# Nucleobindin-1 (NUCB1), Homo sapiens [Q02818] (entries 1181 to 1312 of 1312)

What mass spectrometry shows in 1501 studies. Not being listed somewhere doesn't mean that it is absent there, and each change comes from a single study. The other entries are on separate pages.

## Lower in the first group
- 5 µM tebufenpyrad (24 h) vs DMSO solvent control — culture medium of differentiated human HepaRG cells — 1.8x (n=3)
- 10 µM tebufenpyrad (24 h) vs DMSO solvent control — culture medium of differentiated human HepaRG cells — 4.1x (n=3)
- 10 µM tebufenpyrad vs DMSO solvent control, 24 h — culture medium of differentiated human HepaRG cells — 2.8x (n=3)
- HNF4A DNA-binding domain deletion vs wild type, at day 9 — hepatic progenitor cells (day 9 of differentiation) derived from human embryonic stem cells — 1.6x (n=4)
- HNF4A DNA-binding domain deletion vs wild type, at day 16 — immature hepatocytes (day 16 of differentiation) derived from human embryonic stem cells — 1.9x (n=4)
- serum-free substitute vs fetal bovine serum at seeding, 3 weeks culture — 3D spheroids of primary human hepatocytes — 1.8x (n=4)
- acetaminophen vs DMSO vehicle — human HepG2 hepatoma cells — 1.8x (n=3)
- diclofenac vs DMSO vehicle — human HepG2 hepatoma cells — 1.8x (n=3)
- MVA infection (8 h) vs mock-infected — human HFFF-TERT telomerase-immortalised foreskin fibroblasts — 1.9x (n=2)
- MVA infection (12 h) vs mock-infected — human HFFF-TERT telomerase-immortalised foreskin fibroblasts — 2.3x (n=2)
- MVA infection (18 h) vs mock-infected — human HFFF-TERT telomerase-immortalised foreskin fibroblasts — 1.9x (n=2)
- MVA infection with cytosine arabinoside (18 h) vs mock-infected — human HFFF-TERT telomerase-immortalised foreskin fibroblasts — 1.6x (n=2)
- 5 uM alpha-amanitin (24 h) vs DMSO control — secretome (conditioned medium) of human Huh-7 cells — 2.6x (n=2)
- Zika virus infection vs mock, in empty-vector control cells — human Huh7.5 hepatoma cells transduced with lentivirus — 29x (n=4)
- dengue virus 2 infection vs mock, in empty-vector control cells — human Huh7.5 hepatoma cells transduced with lentivirus — 6.9x (n=5)
- Ngn2-induced neurons (18 days) vs hiPSCs — human hiPSC-derived Ngn2-induced neurons vs human hiPSCs — 1.6x (n=2)
- FAM134A/B/C triple knockout vs wild type — day-12 induced neurons derived from human H9 embryonic stem cells — 1.4x (n=3)
- FAM134A/B/C, TEX264 and CCPG1 quintuple knockout vs wild type — day-12 induced neurons derived from human H9 embryonic stem cells — 1.3x (n=3)
- ATG12 knockout vs wild type — day-12 induced neurons derived from human H9 embryonic stem cells — 1.8x (n=3)
- iPSC 201B7 vs parental dermal fibroblasts — human induced pluripotent stem cells 201B7 vs human dermal fibroblasts HDF1388 in culture — 2.6x (n=3)
- day 60 vs day 5 of maturation, cTnC D65A mutant — human iPSC-derived cardiomyocytes — 3.8x (n=3)
- passage 0 vs day 17 of differentiation — human induced pluripotent stem cells differentiated into keratinocytes in culture — 1.8x (n=5)
- day 28 of neuronal differentiation vs undifferentiated iPSCs — human KOLF2.1J iPSCs differentiated into neurons in culture — 2.2x (n=5)
- compound T (48 h) vs DMSO — human LNCaP cells — 2x (n=3)
- large cell neuroendocrine carcinoma vs adenocarcinoma — early-stage non-small cell lung cancer tumours — 1.3x (n=10)
- long-term estrogen-deprived (LTED) vs parental, both serum-starved and unstimulated — human MCF7 breast cancer cells — 1.7x (n=3)
- Melbourne Medium vs conventional DMEM, both in 2D culture — human MDA-MB-231 breast cancer cells — 1.5x (n=4)
- MDA-MB-231 triple-negative breast cancer cells vs non-tumorigenic MCF-10A cells — human MDA-MB-231 breast cancer cells vs human MCF-10A breast epithelial cells — 1.7x (n=9)
- PMA vs untreated — human MO3.13 oligodendroglial cell line — 1.6x (n=3)
- radioresistant OE33R vs parental radiosensitive OE33P — human OE33 oesophageal adenocarcinoma cells — 1.6x (n=4)
- 5 uM brequinar (7 days) vs DMSO — human PaTu-8902 pancreatic cancer cells — 1.4x (n=3)
- compound T (48 h) vs DMSO — human PC3 cells — 2.5x (n=3)
- ZNF217 knockout vs wild type — human RC-K8 lymphoma cell clones — 1.8x (n=4)
- palbociclib alone (enlarged) vs palbociclib plus Torin1 for 6 days — human RPE1 cells arrested in G1 with palbociclib — 1.4x (n=3)
- enlarged cells vs contact-inhibited cells, both in palbociclib for 6 days — human RPE1 cells arrested in G1 with palbociclib — 1.5x (n=3)
- 7 days after wounding vs 1 day after wounding — full-thickness skin biopsies from leg wounds of healthy older adults — 1.4x (n=14)
- West Nile virus infection vs mock — human SK-N-SH neuroblastoma cells — 1.5x (n=3)
- periprosthetic joint infection vs non-infectious arthroplasty failure — sonicate fluid from arthroplasty components removed at revision surgery from people — 3.8x (n=24)
- SW620 vs SW480 cells — human SW620 colorectal adenocarcinoma cells vs human SW480 colorectal adenocarcinoma cells — 1.3x (n=3)
- Sjögren's syndrome dry eye vs healthy subjects — tear fluid collected on Schirmer strips from human adults — 4.3x (n=6)
- 20 nm ammonium gold nanoparticles (15 µg/mL, 24 h) vs untreated — undifferentiated human THP-1 monocytic cells — 3x (n=3)
- MVA infection (12 h) vs mock-infected (12 h) — PMA-differentiated human THP-1 macrophages — 1.5x (n=2)
- MVA infection with cytosine arabinoside (12 h) vs mock-infected (12 h) — PMA-differentiated human THP-1 macrophages — 1.6x (n=2)
- type B3 thymoma vs type A thymoma — human thymus tissue — 1.8x (n=5)
- CPSF6 knockdown vs non-silencing control, both at 37 °C — human U-2 OS osteosarcoma cells — 1.9x (n=4)
- CPSF6 knockdown vs non-silencing control, both at 32 °C — human U-2 OS osteosarcoma cells — 1.6x (n=4)
- CPSF6 knockdown vs non-silencing control, both at 39 °C — human U-2 OS osteosarcoma cells — 2.1x (n=4)
- 32 °C vs 37 °C in non-silencing control cells — human U-2 OS osteosarcoma cells — 1.7x (n=4)
- TNF plus Smac mimetic plus IDN-6556 (7 h) vs untreated — culture supernatant of human U937 cells — 64x (n=4)
- IDN-6556 added to TNF plus Smac mimetic (7 h) — culture supernatant of human U937 cells — 36x (n=4)
- TA shRNA knockdown vs wild type (10 days) — human WaGa Merkel cell carcinoma cells — 1.5x (n=3)

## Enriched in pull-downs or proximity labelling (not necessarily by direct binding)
- AHA-labeled newly synthesized protein enrichment vs methionine-only negative control, both untreated — newly synthesized proteins enriched by click chemistry from culture medium of human A375 melanoma cells — quantified only in AHA control (n=4)
- nanoparticle set B enrichment vs no nanoparticles — human cerebrospinal fluid peptides in the flow-through of mixed-mode anion exchange glycopeptide enrichment — 4x (n=2)
- TCL1A antibody pull-down vs IgG isotype control — immunoprecipitates from human chronic lymphocytic leukemia cells vs immunoprecipitates from human B-cell lysates — quantified only in CLL TCL1A IP (n=3)
- x-alk-IAA probe with UV vs DMSO vehicle — neutravidin pull-downs of clicked probe-labeled proteins from human epithelial cancer cells — quantified only in x-alk-IAA UV (n=4)
- x-alk-IAA probe with UV vs without UV — neutravidin pull-downs of clicked probe-labeled proteins from human epithelial cancer cells — quantified only in x-alk-IAA UV (n=4)
- x-alk-TA probe with UV vs without UV — neutravidin pull-downs of clicked probe-labeled proteins from human epithelial cancer cells — 14x (n=4)
- HA lysosome IP vs FLAG control IP, both DMSO-treated — lysosome immunoprecipitates (LysoIP, HA-tagged) from patient-derived glioblastoma stem-like cells vs FLAG-tag control immunoprecipitates from patient-derived glioblastoma stem-like cells — 12x (n=4)
- HA lysosome IP vs FLAG control IP, both mepazine-treated — lysosome immunoprecipitates (LysoIP, HA-tagged) from patient-derived glioblastoma stem-like cells vs FLAG-tag control immunoprecipitates from patient-derived glioblastoma stem-like cells — 23x (n=4)
- hydroxylamine-treated (S-palmitoylated protein enrichment) vs no hydroxylamine control — acyl-biotin exchange streptavidin pull-downs from human HEK293 cells — quantified only in hydroxylamine (n=4)
- CPOX-HA pull-down vs mock — anti-HA pull-downs from human HEK293 cells — 2.2x (n=4)
- TMEM192-3xHA vs TMEM192-2xFLAG IP, in parental cells — lysosome immunoprecipitations from human 293T cells expressing tagged TMEM192 — 20x (n=4)
- TMEM192-3xHA vs TMEM192-2xFLAG IP, in TECPR2 mutant cells — lysosome immunoprecipitations from human 293T cells expressing tagged TMEM192 — 23x (n=4)
- biotinylated glycoproteins vs non-biotinylated background, parental cells — culture medium of human 293T cells — 81x (n=4)
- biotinylated glycoproteins vs non-biotinylated background, TECPR2 mutant cells — culture medium of human 293T cells — 83x (n=4)
- TRMT112-BirA* pull-down vs eGFP-BirA* — BioID streptavidin pull-downs from human HEK293T cells — quantified only in TRMT112 WT (n=5)
- GPER1-APEX2 with estradiol vs APEX2-NES control — streptavidin pull-downs of biotinylated proteins from human HEK293T cells transiently expressing APEX2 fusion proteins — 3.7x (n=3)
- NUDT5 Y74F-3xFlag pull-down vs untagged control pull-down — anti-FLAG pull-downs from human HEK293T cells — 2.4x (n=3, technical repeats)
- LOX-BioID pull-down vs control pull-down — streptavidin pull-downs from human MDA-MB-468 cells — quantified only in LOX BioID (n=3)
- NDP52 IP vs control IP, both irradiated — human Group 3 medulloblastoma cells — 7.6x (n=3)
- HILPDA-TurboID pull-down vs NES-TurboID pull-down — streptavidin pull-downs from human RCC4 clear cell renal carcinoma cells expressing TurboID fusions — quantified only in HILPDA bait (n=2)
- probe 1 vs Navtemadlin alone without probe — streptavidin-enriched proteins from human SJSA-1 cells photo-crosslinked with clickable probes — quantified only in Probe 1 (n=4)
- probe 2 vs Navtemadlin alone without probe — streptavidin-enriched proteins from human SJSA-1 cells photo-crosslinked with clickable probes — quantified only in Probe 2 (n=4)
- OB-b3 probe (1 µM) vs null probe (20 µM) — biotin-azide Neutravidin pull-downs of photo-crosslinked probe-labelled proteins from human SJSA-1 cells — quantified only in OB-b3 probe (n=4)
- OP-1 probe (10 µM) vs null probe (20 µM) — biotin-azide Neutravidin pull-downs of photo-crosslinked probe-labelled proteins from human SJSA-1 cells — quantified only in OP-1 probe (n=4)
- PP-2 probe (5 µM) vs null probe (20 µM) — biotin-azide Neutravidin pull-downs of photo-crosslinked probe-labelled proteins from human SJSA-1 cells — quantified only in PP-2 probe (n=4)
- OB-b3 probe vs parent compound OB-b alone — streptavidin-type (NeutrAvidin) enrichment of probe-labelled proteins from human SJSA-1 cells — quantified only in probe (n=4)

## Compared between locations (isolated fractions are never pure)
- embryonal carcinoma cells vs foreskin fibroblasts — Homo sapiens — 3.3x lower (n=3)
- late vs early endosomes, infected without amphotericin B — Homo sapiens A549 cells — 8x lower (n=3)
- adipocyte-fraction EVs vs stromal vascular fraction EVs — Homo sapiens extracellular vesicles — 2.5x higher (n=11)
- primary adipocytes vs stromal vascular fraction — Homo sapiens — 1.8x lower (n=7)
- anion exchange late peak vs protein extract — guanidine-HCl extracts of thoracic aortic aneurysm tissue from patients — 12x higher (n=4)
- anion exchange early peak vs protein extract — guanidine-HCl extracts of thoracic aortic aneurysm tissue from patients — 13x higher (n=3)
- P3 vs P2 subpopulation — small extracellular vesicles from human cardiac progenitor cell cultures, SEC-separated — quantified only in P3 smallest (n=4)
- membrane/organelle fraction vs cytosol, resting cells — Homo sapiens CD4+ T cells — 3x higher (n=3)
- extracellular vesicles vs input CSF — Homo sapiens cerebrospinal fluid — 5.2x lower (n=2, technical repeats)
- exomeres vs extracellular vesicle pellet, 2D culture — conditioned medium of human DiFi colorectal cancer cells — 3.5x higher (n=3)
- supermeres vs extracellular vesicle pellet, 2D culture — conditioned medium of human DiFi colorectal cancer cells — 15x higher (n=3)
- embryonic stem cells vs foreskin fibroblasts — Homo sapiens — 1.9x lower (n=3)
- fibroblasts vs embryonic stem cells — Homo sapiens — 2x higher (n=3)
- fibroblastic foci vs IPF alveoli — laser-capture microdissected formalin-fixed lung tissue from humans — 1.6x higher (n=12)
- fibroblasts vs iPSCs — Homo sapiens — 1.7x higher (n=3)
- foreskin fibroblasts vs H9 embryonic stem cells — Homo sapiens — 1.3x higher (n=3)
- nuclear vs cytoplasmic fraction, mock-infected — Homo sapiens foreskin fibroblasts — 2.6x lower (n=3)
- immortalized HCMEC/D3 cells vs primary HBMVEC — Homo sapiens — 2.4x lower (n=3)
- HCT116 vs HCT15 cells, both with BSA vehicle — Homo sapiens — 1.6x higher (n=6)
- microsomes vs cell lysate — human HEK293T cells expressing cleavable epitope-tagged REEP5 — 3.5x higher (n=3)
- microsomes vs cell lysate — human HEK293T cells expressing cleavable epitope-tagged SEC61b — 2.7x higher (n=3)
- HT-29 cells vs iPSCs — Homo sapiens — 1.7x lower (n=3)
- Huh-7 Lunet hepatoma cells vs HEK293 cells — Homo sapiens — 2x higher (n=4)
- HUVECs vs iPSCs — Homo sapiens — 2.7x higher (n=3)
- hiPS cells vs HEK293 cells, both carrying inducible KRAB-dCas9 — Homo sapiens — 2.4x higher (n=3)
- neurites vs somata, wild-type ZNF804A — Homo sapiens iPSC-derived cortical neurons — 2x lower (n=5)
- KURAMOCHI vs OVSAHO cells — Homo sapiens — 2.9x lower (n=6)
- KURAMOCHI vs NIHOVCAR3 cells — Homo sapiens — 1.8x lower (n=6)
- KURAMOCHI vs CAOV3 cells — Homo sapiens — 3.6x lower (n=6)
- liver sinusoidal endothelial cells vs hepatocytes — Homo sapiens — 2.8x lower (n=3)
- low-density vs normal-density neutrophils, both from G-CSF-treated donors — Homo sapiens — 2.4x lower (n=6)
- MCF-7 vs HEK293 cells — Homo sapiens — 2.7x higher (n=3)
- MoVes vs small EVs — extracellular vesicles from human MDA-MB-231 breast cancer cells — 5.4x higher (n=3)
- nucleus vs whole cell input — human neural stem cells — 2.5x lower (n=4)
- nucleus vs cytosol — human neural stem cells — 2.6x lower (n=4)
- hSYN1::dTomato+ neurons vs SOX2::EGFP+ progenitors at day 120 — Homo sapiens — 1.4x higher (n=3)
- ductal organoids vs exocrine tissue — Homo sapiens — 3.3x higher (n=2)
- islets vs exocrine tissue, non-pregnant — Homo sapiens — 2x higher (n=6)
- RKO cells vs iPSCs — Homo sapiens — 2.1x lower (n=3)
- RS4;11 B-ALL cells vs EBV B lymphoblastoid cells — Homo sapiens cell surface — 2x lower (n=3)
- SCC-25 cells vs HSC-6 cells — Homo sapiens — 4.2x higher (n=3)
- skull vs pelvis — Homo sapiens — 1.6x higher (n=15)
- extracellular vesicles vs whole cell lysate — Homo sapiens trophectoderm stem cells — 7.6x lower (n=6)

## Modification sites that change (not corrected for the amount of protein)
- K410 acetylation (Q02818): HDAC3 knockout with catalytically inactive HDAC3 vs wild type — human HAP1 cells — 1.7x lower (n=3)
- K421 acetylation (Q02818): HDAC3 knockout with catalytically inactive HDAC3 vs wild type — human HAP1 cells — 1.3x lower (n=3)
- K81 acetylation (Q02818): HDAC3 knockout with catalytically inactive HDAC3 vs wild type — human HAP1 cells — 1.3x lower (n=3)
- S369 phosphorylation (Q02818): long-term estrogen-deprived (LTED) vs parental, both serum-starved and unstimulated — human MCF7 breast cancer cells — 7.5x higher (n=3)
- S369 phosphorylation (Q02818): tamoxifen-resistant (TAMR) vs parental, both serum-starved and unstimulated — human MCF7 breast cancer cells — 12x higher (n=3)
- S369 phosphorylation (Q02818): M2a (M-CSF, then IL-4 and IL-13) vs M1 (GM-CSF, then LPS and IFN-γ) — primary human monocyte-derived macrophages differentiated in vitro from blood CD14+ monocytes — 9.1x lower (n=4)
- S369 phosphorylation (Q02818): kinase-dead DYRK1A(K188R)-SFB vs wild-type DYRK1A-SFB overexpression — human RPE-1 retinal pigment epithelial cells — 1.6x higher (n=4)
- S369 phosphorylation (Q02818): differentiated adipocytes (solvent) vs preadipocytes — differentiated human SGBS adipocytes at day 12 vs human SGBS preadipocytes — 5x lower (n=4)
- S369 phosphorylation (Q02818): 4 days vs 0 min of differentiation — human pluripotent stem cells differentiating into cerebral organoids — 3.4x lower (n=4)
- S369 phosphorylation (Q02818): 8 days vs 0 min of differentiation — human pluripotent stem cells differentiating into cerebral organoids — 3.6x lower (n=4)
- S369 phosphorylation (Q02818): 10 µM ALGERNON (72 h) vs untreated — human U251 glioblastoma cells — 2x lower (n=4)
- T372 phosphorylation (Q02818): differentiated adipocytes (solvent) vs preadipocytes — differentiated human SGBS adipocytes at day 12 vs human SGBS preadipocytes — 1.8x higher (n=4)